me2, Malic enzyme, Danio rerio

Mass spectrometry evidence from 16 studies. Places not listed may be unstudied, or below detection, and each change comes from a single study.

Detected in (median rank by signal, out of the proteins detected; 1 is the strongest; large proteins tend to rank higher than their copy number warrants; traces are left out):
• sperm: rank 140 of 4700 (1 study)
• ventricle: rank 170 of 5000 (1 study)
• atrium: rank 270 of 5300 (1 study)
• PAC2 cells: rank 340 of 6400 (1 study)
• heart: rank 180 of 1200 (1 study)
• larval trunk: rank 480 of 5700 (1 study)
• heart atrium: rank 290 of 830 (1 study)
• eye: rank 560 of 2700 (1 study)
• gut: rank 280 of 480 (1 study)
• heart ventricle: rank 290 of 440 (1 study)
• gastrointestinal tract: rank 620 of 1700 (1 study)
• embryo: rank 830 of 2700 (2 studies, 720 to 940)
• testis: rank 690 of 1100 (1 study)
• larva: rank 810 of 1300 (1 study)

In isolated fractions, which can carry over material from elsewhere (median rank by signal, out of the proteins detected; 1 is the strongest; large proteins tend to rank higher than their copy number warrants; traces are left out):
• retina photoreceptors, outer segments: rank 170 of 1000 (1 study)
• skeletal muscle, mitochondria: rank 180 of 1100 (1 study)

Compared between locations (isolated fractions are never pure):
• lens nucleus vs lens cortex — lens of adult wild-type AB zebrafish — 1.6-fold higher (n=3)